# ZMO0341 (Short-chain dehydrogenase/reductase SDR), Zymomonas mobilis

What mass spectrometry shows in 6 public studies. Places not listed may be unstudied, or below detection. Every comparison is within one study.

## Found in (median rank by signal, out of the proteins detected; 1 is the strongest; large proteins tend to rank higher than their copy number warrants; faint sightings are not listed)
- cultured cells [rank 980 of 1500 (6 studies, 960 to 1100)]

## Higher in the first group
- cellobiose-adapted growth vs glucose growth [cell pellets of Zymomonas mobilis ZM4 expressing Caulobacter crescentus glycosyl hydrolase GH3]: 1.6x (n=3)
- aerobic vs anaerobic growth, rich medium, stationary phase [Zymomonas mobilis ZM4 cells grown in rich medium with glucose]: 1.9x (n=3)
- 6 h vs first sample during ammonium-limited shift to N2 fixation [anaerobic minimal-medium cultures of Zymomonas mobilis ZM4 grown on glucose]: 1.9x (n=3)
- 0.8 M ethanol vs untreated minimal medium [Zymomonas mobilis ZM4 cultures grown anaerobically]: 1.5x (n=3)
- 0.15 M isobutanol vs untreated minimal medium [Zymomonas mobilis ZM4 cultures grown anaerobically]: 2x (n=4)